**PE P-18:0_18:2**

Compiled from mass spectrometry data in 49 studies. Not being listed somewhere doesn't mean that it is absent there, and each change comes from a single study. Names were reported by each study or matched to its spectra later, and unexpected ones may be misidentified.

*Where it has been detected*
blood plasma (Homo sapiens) | 7 studies
blood plasma (Mus musculus) | 5 studies
liver (Mus musculus) | 4 studies
blood serum (Homo sapiens) | 2 studies
iPSC-derived microglia (Homo sapiens) | 2 studies
heart (Mus musculus) | 2 studies
blood plasma (Canis lupus familiaris) | 1 study
skeletal muscle (Danio rerio) | 1 study
whole body (Haemonchus contortus) | 1 study
dried blood spots (Homo sapiens) | 1 study
breast milk (Homo sapiens) | 1 study
subcutaneous adipose tissue (Homo sapiens) | 1 study
visceral adipose tissue (Homo sapiens) | 1 study
HCT116 spheroids (Homo sapiens) | 1 study
HT-29 spheroids (Homo sapiens) | 1 study
aortic valve (Homo sapiens) | 1 study
U2OS cells (Homo sapiens) | 1 study
MCF-7 cells (Homo sapiens) | 1 study
T-47D cells (Homo sapiens) | 1 study
A549 cells (Homo sapiens) | 1 study
MIA PaCa-2 cells (Homo sapiens) | 1 study
HAP1 cells (Homo sapiens) | 1 study
HEK293 cells (Homo sapiens) | 1 study
HT-1080 cells (Homo sapiens) | 1 study
microglia (Homo sapiens) | 1 study
adrenal gland (Mus musculus) | 1 study
brown adipose tissue (Mus musculus) | 1 study
kidney (Mus musculus) | 1 study
small intestine (Mus musculus) | 1 study
testis (Mus musculus) | 1 study
white adipose tissue (Mus musculus) | 1 study
cecal contents (Mus musculus) | 1 study
cecal contents (Mus musculus with Clostridioides difficile) | 1 study
bone marrow-derived macrophages (Mus musculus) | 1 study
ear skin (Mus musculus) | 1 study
embryonic fibroblasts (Mus musculus) | 1 study
lung (Mus musculus) | 1 study
heart ventricle (Mus musculus) | 1 study
liver tumor (Mus musculus) | 1 study
pancreatic tumor cancer cells (Mus musculus) | 1 study
brain (Mus musculus) | 1 study
microglia (Mus musculus) | 1 study
cortex (Mus musculus) | 1 study
spleen (Myotis lucifugus) | 1 study
spleen (Myotis lucifugus with Pseudogymnoascus destructans) | 1 study
white adipose tissue (Myotis lucifugus) | 1 study
blood plasma (Rattus norvegicus) | 1 study

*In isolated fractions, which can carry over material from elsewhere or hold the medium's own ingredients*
skeletal muscle, mitochondria (Homo sapiens) | 1 study
heart, mitochondria (Mus musculus) | 1 study
kidney cortex, mitochondria (Rattus norvegicus) | 1 study

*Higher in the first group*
doxycycline vs no doxycycline, full-length NRF2 construct — human A549 lung cancer cells with doxycycline-inducible NRF2 shRNA and rescue construct — 1.9× (n=4)
full-length NRF2 vs luciferase construct, both with doxycycline — human A549 lung cancer cells with doxycycline-inducible NRF2 shRNA and rescue construct — 2.1× (n=4)
tetracosactide (25 weeks) vs before treatment — blood plasma of fasted adult Beagle dogs in the tetracosactide study — 1.9× (n=6)
high-fat diet vs low-fat control diet, before meal — blood plasma of rats fed a high-fat diet vs blood plasma of rats fed a low-fat control diet — 1.9× (n=10)
high-fat diet vs low-fat control diet, after meal — blood plasma of rats fed a high-fat diet vs blood plasma of rats fed a low-fat control diet — 1.9× (n=10)
alkylglycerol diet vs standard chow, in dilated cardiomyopathy — blood plasma of 26-week-old female mice — 1.9× (n=7)
alkylglycerol diet vs standard chow, in dilated cardiomyopathy — blood plasma of 26-week-old male mice — 2.7× (n=8)
Crohn disease vs non-IBD controls — serum of adult people — 2.1× (n=20)
acetylated LDL preload vs untreated — bone marrow-derived macrophages from male C57BL/6J mice — 1.9× (n=4)
TLR2 ligand (48 h) vs untreated — bone marrow-derived macrophages from male C57BL/6J mice — 2× (n=4)
TLR4 ligand (48 h) vs untreated — bone marrow-derived macrophages from male C57BL/6J mice — 2× (n=4)
TLR7 ligand (48 h) vs untreated — bone marrow-derived macrophages from male C57BL/6J mice — 3.9× (n=4); this study has 4 more such comparisons
TLR7 ligand (24 h) vs untreated — bone marrow-derived macrophages differentiated in culture from C57BL/6J mice — 1.8× (n=4)
TLR9 ligand (24 h) vs untreated — bone marrow-derived macrophages differentiated in culture from C57BL/6J mice — 1.6× (n=4)
TLR2 ligand (48 h) vs untreated — bone marrow-derived macrophages differentiated in culture from C57BL/6J mice — 1.7× (n=4)
TLR4 ligand (48 h) vs untreated — bone marrow-derived macrophages differentiated in culture from C57BL/6J mice — 1.8× (n=4); this study has 2 more such comparisons
TLR2 ligand (48 h) vs untreated, wild type — bone marrow-derived macrophages from C57BL/6J mice — 2.3× (n=4)
TLR4 ligand (48 h) vs untreated, wild type — bone marrow-derived macrophages from C57BL/6J mice — 1.9× (n=4)
TLR2 ligand (48 h) vs untreated, TRIF knockout — bone marrow-derived macrophages from C57BL/6J mice — 2× (n=4)
TLR4 ligand (48 h) vs untreated, TRIF knockout — bone marrow-derived macrophages from C57BL/6J mice — 2.1× (n=3)
TLR2 ligand (48 h) vs untreated — bone marrow-derived macrophages from C57BL/6J mice — 2× (n=4)
TLR4 ligand (48 h) vs untreated — bone marrow-derived macrophages from C57BL/6J mice — 2.2× (n=4)
TLR7 ligand (48 h) vs untreated — bone marrow-derived macrophages from C57BL/6J mice — 2.3× (n=4)
TLR9 ligand (48 h) vs untreated — bone marrow-derived macrophages from C57BL/6J mice — 2.1× (n=4)
TLR4 ligand vs untreated — bone marrow-derived macrophages from C57BL/6J mice, wild-type — 2.5× (n=4)
TLR4 ligand plus interferon-gamma vs untreated — bone marrow-derived macrophages from C57BL/6J mice, wild-type — 2.2× (n=4)
TLR4 ligand vs untreated, in IFNAR knockout cells — bone marrow-derived macrophages from C57BL/6J mice, IFNAR knockout — 1.6× (n=4)
3 months after delivery vs at delivery — breast milk of lactating women — 1.6× (n=44)
30 h after C. difficile challenge vs before challenge — cecal content of cefoperazone-treated adult C57BL/6 mice — 2.5× (n=7)
alkylglycerol diet vs standard chow, in dilated cardiomyopathy — ventricles of 26-week-old female mice — 2.8× (n=7)
alkylglycerol diet vs standard chow, in non-transgenic mice — ventricles of 26-week-old female mice — 2.6× (n=11)
alkylglycerol diet vs standard chow, in dilated cardiomyopathy — ventricles of 26-week-old male mice — 3× (n=8)
alkylglycerol diet vs standard chow, in non-transgenic mice — ventricles of 26-week-old male mice — 2.5× (n=7)
GBA1 knockout vs wild type — human iPSC-derived microglia-like cells (iMG) — 2.5× (n=3)
Fads2 knockout vs wild type — kidney of 8-10 week old male C57BL/6J mice — 1.9× (n=3)
Fads2 knockout vs wild type — liver of 8-10 week old male C57BL/6J mice — 2.6× (n=3)
acute 1% CCl4 vs olive oil control — liver of adult male mice — 1.6× (n=6)
palbociclib (200 nM, 7 days) vs DMSO — human MCF-7 breast cancer cells — 1.6× (n=4)
palbociclib (200 nM, 7 days) vs DMSO — human T-47D breast cancer cells — 1.8× (n=4)
giredestrant plus palbociclib (7 days) vs DMSO — human T-47D breast cancer cells — 1.6× (n=4)
Fads2 knockout vs wild type — testis of 8-10 week old male C57BL/6J mice — 5.4× (n=3)

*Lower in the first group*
db/db diabetic vs db/m control, both at daytime (ZT5) — EDTA blood plasma of 10-month-old male db/db mice vs EDTA blood plasma of 10-month-old male db/m mice — 1.7× (n=4)
db/db diabetic vs db/m control, both at night (ZT17) — EDTA blood plasma of 10-month-old male db/db mice vs EDTA blood plasma of 10-month-old male db/m mice — 1.9× (n=3)
pancreatic cancer vs healthy — human blood plasma — 3.6× (n=104)
Spade vs wild type at 10 weeks — ear skin of mice at 10 weeks of age — 2× (n=3)
obese vs lean, subcutaneous depot — subcutaneous white adipose tissue pools from humans — 2.7× (n=3)

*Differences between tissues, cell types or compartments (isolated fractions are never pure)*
visceral vs subcutaneous adipose tissue, obese — Homo sapiens — 3.2× higher (n=6)